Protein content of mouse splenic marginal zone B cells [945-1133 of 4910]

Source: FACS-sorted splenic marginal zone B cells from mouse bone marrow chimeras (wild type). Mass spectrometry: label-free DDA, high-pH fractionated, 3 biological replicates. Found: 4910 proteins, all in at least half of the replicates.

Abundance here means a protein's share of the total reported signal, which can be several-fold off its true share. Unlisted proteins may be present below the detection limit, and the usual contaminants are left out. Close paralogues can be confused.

| Rank | Gene | Protein | Share (ppm) |
| --- | --- | --- | --- |
| 945 | Tbca | Tubulin-specific chaperone A | 130 |
| 946 | Wasf2 | Actin-binding protein WASF2 | 130 |
| 947 | Ethe1 | Persulfide dioxygenase ETHE1, mitochondrial | 130 |
| 948 | Selenoh | Selenoprotein H | 130 |
| 949 | Me2 | NAD-dependent malic enzyme, mitochondrial | 130 |
| 950 | Nutf2 | Nuclear transport factor 2 | 130 |
| 951 | Mtx2 | Metaxin-2 | 130 |
| 952 | Fmnl1 | Formin-like protein 1 | 130 |
| 953 | Sting1 | Stimulator of interferon genes protein | 130 |
| 954 | Snx3 | Sorting nexin-3 | 130 |
| 955 | Rps29 | Small ribosomal subunit protein uS14 | 130 |
| 956 | Aaas | Aladin | 130 |
| 957 | Mtarc2 | Mitochondrial amidoxime reducing component 2 | 120 |
| 958 | Psmd4 | 26S proteasome non-ATPase regulatory subunit 4 | 120 |
| 959 | Acss1 | Acetyl-coenzyme A synthetase 2-like, mitochondrial | 120 |
| 960 | Sart3 | Spliceosome associated factor 3, U4/U6 recycling protein | 120 |
| 961 | Tmx1 | Thioredoxin-related transmembrane protein 1 | 120 |
| 962 | Rnps1 | RNA-binding protein with serine-rich domain 1 | 120 |
| 963 | Mlec | Malectin | 120 |
| 964 | Arcn1 | Coatomer subunit delta | 120 |
| 965 | Ppp2ca | Serine/threonine-protein phosphatase 2A catalytic subunit alpha isoform | 120 |
| 966 | Gimap1 | GTPase IMAP family member 1 | 120 |
| 967 | Rcsd1 | CapZ-interacting protein | 120 |
| 968 | Trir | Telomerase RNA component interacting RNase | 120 |
| 969 | Tpr | Nucleoprotein TPR | 120 |
| 970 | Limd2 | LIM domain-containing protein 2 | 120 |
| 971 | Spcs1 | Signal peptidase complex subunit 1 | 120 |
| 972 | Znf706 | Zinc finger protein 706 | 120 |
| 973 | Vapb | Vesicle-associated membrane protein-associated protein B | 120 |
| 974 | Ssr4 | Translocon-associated protein subunit delta | 120 |
| 975 | Eif3l | Eukaryotic translation initiation factor 3 subunit L | 120 |
| 976 | Cdc5l | Cell division cycle 5-like protein | 120 |
| 977 | Trmt112 | Multifunctional methyltransferase subunit TRM112-like protein | 120 |
| 978 | Aifm1 | Apoptosis-inducing factor 1, mitochondrial | 120 |
| 979 | Ppid | Peptidyl-prolyl cis-trans isomerase D | 120 |
| 980 | Pds5a | Sister chromatid cohesion protein PDS5 homolog A | 120 |
| 981 | Dnpep | Aspartyl aminopeptidase | 120 |
| 982 | Sbds | Ribosome maturation protein SBDS | 120 |
| 983 | Pgrmc2 | Membrane-associated progesterone receptor component 2 | 120 |
| 984 | Ogdh | 2-oxoglutarate dehydrogenase complex component E1 | 120 |
| 985 | Pcmt1 | Protein-L-isoaspartate(D-aspartate) O-methyltransferase | 120 |
| 986 | Exosc4 | Exosome complex component RRP41 | 120 |
| 987 | Lrpprc | Leucine-rich PPR motif-containing protein, mitochondrial | 120 |
| 988 | Ppm1g | Protein phosphatase 1G | 120 |
| 989 | RtcA | RNA 3'-terminal phosphate cyclase | 120 |
| 990 | Paics | Bifunctional phosphoribosylaminoimidazole carboxylase/phosphoribosylaminoimidazole succinocarboxamide synthetase | 120 |
| 991 | Uqcrh | Cytochrome b-c1 complex subunit 6, mitochondrial | 120 |
| 992 | Usp7 | Ubiquitin carboxyl-terminal hydrolase 7 | 120 |
| 993 | Prpf31 | U4/U6 small nuclear ribonucleoprotein Prp31 | 120 |
| 994 | Eif2s2 | Eukaryotic translation initiation factor 2 subunit 2 | 120 |
| 995 | Ndufb8 | NADH dehydrogenase [ubiquinone] 1 beta subcomplex subunit 8, mitochondrial | 120 |
| 996 | Casp1 | Caspase-1 | 120 |
| 997 | Ndufs6 | NADH dehydrogenase [ubiquinone] iron-sulfur protein 6, mitochondrial | 120 |
| 998 | Ndufv2 | NADH dehydrogenase [ubiquinone] flavoprotein 2, mitochondrial | 120 |
| 999 | Cops2 | COP9 signalosome complex subunit 2 | 120 |
| 1000 | Caprin1 | Caprin-1 | 120 |
| 1001 | Atp6v1a | V-type proton ATPase catalytic subunit A | 120 |
| 1002 | Snw1 | SNW domain-containing protein 1 | 120 |
| 1003 | Ndufb3 | NADH dehydrogenase [ubiquinone] 1 beta subcomplex subunit 3 | 120 |
| 1004 | Hsf1 | Heat shock factor protein 1 | 120 |
| 1005 | Ncbp1 | Nuclear cap-binding protein subunit 1 | 120 |
| 1006 | Rab2a | Ras-related protein Rab-2A | 120 |
| 1007 | Gimap9 | GTPase IMAP family member 9 | 120 |
| 1008 | Idh3g | Isocitrate dehydrogenase [NAD] subunit gamma 1, mitochondrial | 120 |
| 1009 | Acad9 | Complex I assembly factor ACAD9, mitochondrial | 120 |
| 1010 | Rangap1 | Ran GTPase-activating protein 1 | 120 |
| 1011 | Slc28a2 | Sodium/nucleoside cotransporter 2 | 120 |
| 1012 | Map4 | Microtubule-associated protein 4 | 120 |
| 1013 | Ap1b1 | AP-1 complex subunit beta-1 | 120 |
| 1014 | Lyn | Tyrosine-protein kinase Lyn | 120 |
| 1015 | Blvra | Biliverdin reductase A | 120 |
| 1016 | Eif3e | Eukaryotic translation initiation factor 3 subunit E | 120 |
| 1017 | Ssr1 | Translocon-associated protein subunit alpha | 120 |
| 1018 | Bcap31 | B-cell receptor-associated protein 31 | 120 |
| 1019 | Eif4e | Eukaryotic translation initiation factor 4E | 120 |
| 1020 | Kynu | Kynureninase | 120 |
| 1021 | Btf3 | Transcription factor BTF3 | 110 |
| 1022 | Npm3 | Nucleoplasmin-3 | 110 |
| 1023 | Rab43 | Ras-related protein Rab-43 | 110 |
| 1024 | Unc93b1 | Protein unc-93 homolog B1 | 110 |
| 1025 | Usp14 | Ubiquitin carboxyl-terminal hydrolase 14 | 110 |
| 1026 | Myof | Myoferlin | 110 |
| 1027 | Calu | Calumenin | 110 |
| 1028 | Bcat2 | Branched-chain-amino-acid aminotransferase, mitochondrial | 110 |
| 1029 | Glrx3 | Glutaredoxin-3 | 110 |
| 1030 | Sptbn1 | Spectrin beta chain, non-erythrocytic 1 | 110 |
| 1031 | Pgp | Glycerol-3-phosphate phosphatase | 110 |
| 1032 | Farsa | Phenylalanine--tRNA ligase alpha subunit | 110 |
| 1033 | Nherf1 | Na(+)/H(+) exchange regulatory cofactor NHE-RF1 | 110 |
| 1034 | Txndc17 | Thioredoxin domain-containing protein 17 | 110 |
| 1035 | Ttn | Titin | 110 |
| 1036 | Cbr1 | Carbonyl reductase [NADPH] 1 | 110 |
| 1037 | Pld4 | 5'-3' exonuclease PLD4 | 110 |
| 1038 | Sfxn3 | Sideroflexin-3 | 110 |
| 1039 | Eprs1 | Bifunctional glutamate/proline--tRNA ligase | 110 |
| 1040 | Bcas2 | Pre-mRNA-splicing factor SPF27 | 110 |
| 1041 | Acly | ATP-citrate synthase | 110 |
| 1042 | Vps11 | Vacuolar protein sorting-associated protein 11 homolog | 110 |
| 1043 | Mfap1b/Mfap1a | Microfibrillar-associated protein 1B | 110 |
| 1044 | Tmed7 | Transmembrane emp24 domain-containing protein 7 | 110 |
| 1045 | Ighd | Ig delta chain C region secreted form | 110 |
| 1046 | Ubtf | Nucleolar transcription factor 1 | 110 |
| 1047 | Bin2 | Bridging integrator 2 | 110 |
| 1048 | Dock8 | Dedicator of cytokinesis protein 8 | 110 |
| 1049 | Hsd17b8 | (3R)-3-hydroxyacyl-CoA dehydrogenase | 110 |
| 1050 | Pik3ap1 | Phosphoinositide 3-kinase adapter protein 1 | 110 |
| 1051 | Tcerg1 | Transcription elongation regulator 1 | 110 |
| 1052 | Celsr1 | Cadherin EGF LAG seven-pass G-type receptor 1 | 110 |
| 1053 | Cops4 | COP9 signalosome complex subunit 4 | 110 |
| 1054 | Glrx | Glutaredoxin-1 | 110 |
| 1055 | Grap | GRB2-related adapter protein | 110 |
| 1056 | Strap | Serine-threonine kinase receptor-associated protein | 110 |
| 1057 | Snrnp40 | U5 small nuclear ribonucleoprotein 40 kDa protein | 110 |
| 1058 | Cmpk2 | UMP-CMP kinase 2, mitochondrial | 110 |
| 1059 | Eloc | Elongin-C | 110 |
| 1060 | Ppp1r7 | Protein phosphatase 1 regulatory subunit 7 | 110 |
| 1061 | Sgpl1 | Sphingosine-1-phosphate lyase 1 | 110 |
| 1062 | Eif4g1 | Eukaryotic translation initiation factor 4 gamma 1 | 110 |
| 1063 | Rps6ka3 | Ribosomal protein S6 kinase alpha-3 | 110 |
| 1064 | Mtap | S-methyl-5'-thioadenosine phosphorylase | 110 |
| 1065 | Ptbp1 | Polypyrimidine tract-binding protein 1 | 110 |
| 1066 | Ranbp3 | Ran-binding protein 3 | 110 |
| 1067 | Sdhb | Succinate dehydrogenase [ubiquinone] iron-sulfur subunit, mitochondrial | 110 |
| 1068 | Blnk | B-cell linker protein | 110 |
| 1069 | Dnajb11 | DnaJ homolog subfamily B member 11 | 110 |
| 1070 | Mat2b | Methionine adenosyltransferase 2 subunit beta | 110 |
| 1071 | Fam98b | Protein FAM98B | 110 |
| 1072 | Smarcd2 | SWI/SNF-related matrix-associated actin-dependent regulator of chromatin subfamily D member 2 | 110 |
| 1073 | Xrcc6 | X-ray repair cross-complementing protein 6 | 110 |
| 1074 | Polr2b | DNA-directed RNA polymerase II subunit RPB2 | 110 |
| 1075 | Nudt5 | ADP-sugar pyrophosphatase | 110 |
| 1076 | Pqbp1 | Polyglutamine-binding protein 1 | 110 |
| 1077 | Arf5 | ADP-ribosylation factor 5 | 110 |
| 1078 | Dlat | Dihydrolipoyllysine-residue acetyltransferase component of pyruvate dehydrogenase complex, mitochondrial | 110 |
| 1079 | Apeh | Acylamino-acid-releasing enzyme | 110 |
| 1080 | Pds5b | Sister chromatid cohesion protein PDS5 homolog B | 110 |
| 1081 | Chchd2 | Coiled-coil-helix-coiled-coil-helix domain-containing protein 2 | 110 |
| 1082 | Rras2 | Ras-related protein R-Ras2 | 110 |
| 1083 | Lman2 | Vesicular integral-membrane protein VIP36 | 110 |
| 1084 | Dguok | Deoxyguanosine kinase, mitochondrial | 110 |
| 1085 | Polr2h | DNA-directed RNA polymerases I, II, and III subunit RPABC3 | 110 |
| 1086 | Vps35 | Vacuolar protein sorting-associated protein 35 | 110 |
| 1087 | Hk1 | Hexokinase-1 | 110 |
| 1088 | Smarca4 | SWI/SNF-related matrix-associated actin-dependent regulator of chromatin subfamily A member 4 | 110 |
| 1089 | Etf1 | Eukaryotic peptide chain release factor subunit 1 | 110 |
| 1090 | Ndufb7 | NADH dehydrogenase [ubiquinone] 1 beta subcomplex subunit 7 | 110 |
| 1091 | Czib | CXXC motif containing zinc binding protein | 110 |
| 1092 | Vps4b | Vacuolar protein sorting-associated protein 4B | 110 |
| 1093 | Dnm2 | Dynamin-2 | 110 |
| 1094 | Phpt1 | 14 kDa phosphohistidine phosphatase | 110 |
| 1095 | Tmem43 | Transmembrane protein 43 | 110 |
| 1096 | Prpf6 | Pre-mRNA-processing factor 6 | 110 |
| 1097 | Cbx5 | Chromobox protein homolog 5 | 110 |
| 1098 | Ppp6c | Serine/threonine-protein phosphatase 6 catalytic subunit | 110 |
| 1099 | Gabpa | GA-binding protein alpha chain | 110 |
| 1100 | Rpa1 | Replication protein A 70 kDa DNA-binding subunit | 110 |
| 1101 | Wipf1 | WAS/WASL-interacting protein family member 1 | 110 |
| 1102 | Ggct | Gamma-glutamylcyclotransferase | 110 |
| 1103 | Cds2 | Phosphatidate cytidylyltransferase 2 | 100 |
| 1104 | G6pdx | Glucose-6-phosphate 1-dehydrogenase X | 100 |
| 1105 | Dync1h1 | Cytoplasmic dynein 1 heavy chain 1 | 100 |
| 1106 | Arhgap45 | Rho GTPase-activating protein 45 | 100 |
| 1107 | Pcna | Proliferating cell nuclear antigen | 100 |
| 1108 | Apmap | Adipocyte plasma membrane-associated protein | 100 |
| 1109 | Ola1 | Obg-like ATPase 1 | 100 |
| 1110 | Prps2 | Ribose-phosphate pyrophosphokinase 2 | 100 |
| 1111 | Ddx47 | Probable ATP-dependent RNA helicase DDX47 | 100 |
| 1112 | Rel | Proto-oncogene c-Rel | 100 |
| 1113 | Atp6v1b2 | V-type proton ATPase subunit B, brain isoform | 100 |
| 1114 | Ik | Protein Red | 100 |
| 1115 | Snrpc | U1 small nuclear ribonucleoprotein C | 100 |
| 1116 | Fkbp4 | Peptidyl-prolyl cis-trans isomerase FKBP4 | 100 |
| 1117 | Faah | Fatty-acid amide hydrolase 1 | 100 |
| 1118 | Ndufs2 | NADH dehydrogenase [ubiquinone] iron-sulfur protein 2, mitochondrial | 100 |
| 1119 | Copg2 | Coatomer subunit gamma-2 | 100 |
| 1120 | Wdr82 | WD repeat-containing protein 82 | 100 |
| 1121 | Gcc2 | GRIP and coiled-coil domain-containing protein 2 | 100 |
| 1122 | Prorsd1 | Prolyl-tRNA synthetase associated domain-containing protein 1 | 100 |
| 1123 | Tnpo1 | Transportin-1 | 100 |
| 1124 | Csnk2a1 | Casein kinase II subunit alpha | 100 |
| 1125 | Tmed9 | Transmembrane emp24 domain-containing protein 9 | 100 |
| 1126 | Aldh4a1 | Delta-1-pyrroline-5-carboxylate dehydrogenase, mitochondrial | 100 |
| 1127 | Gars1 | Glycine--tRNA ligase | 100 |
| 1128 | Eif3j1/Eif3j2 | Eukaryotic translation initiation factor 3 subunit J-A | 100 |
| 1129 | Rigi | Antiviral innate immune response receptor RIG-I | 100 |
| 1130 | Efhd2 | EF-hand domain-containing protein D2 | 100 |
| 1131 | Tpd52l2 | Tumor protein D54 | 100 |
| 1132 | Acaa1a/Acaa1b | 3-ketoacyl-CoA thiolase A, peroxisomal | 100 |
| 1133 | Pycard | Apoptosis-associated speck-like protein containing a CARD | 100 |